# bcs-1 (BCS1 (Mitochondrial chaperone) homolog) in Caenorhabditis elegans

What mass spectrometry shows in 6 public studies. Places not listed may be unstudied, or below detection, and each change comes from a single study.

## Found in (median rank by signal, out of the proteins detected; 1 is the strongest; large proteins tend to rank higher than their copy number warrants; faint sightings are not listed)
* whole organism: rank 3200 of 4900 (2 studies, 3000 to 3500)
* whole animal: rank 3800 of 6000 (1 study)

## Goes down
* whole L1 larvae of Caenorhabditis elegans (wild type N2) | UV-B (60 mJ/cm2, 6 h) vs mock treatment | 1.7x (n=5)
* whole L1 larvae of Caenorhabditis elegans lin-52(n771) mutants | UV-B (60 mJ/cm2, 6 h) vs mock treatment | 1.8x (n=5)
* whole adult C. elegans worms | day 5 vs day 1 of adulthood, wild type | 2.2x (n=4)
* whole 4-day-old adult Caenorhabditis elegans EG1285 unc-47p::GFP GABAergic reporter worms | 200 µg/mL silica nanoparticles vs water mock control | 3x (n=6)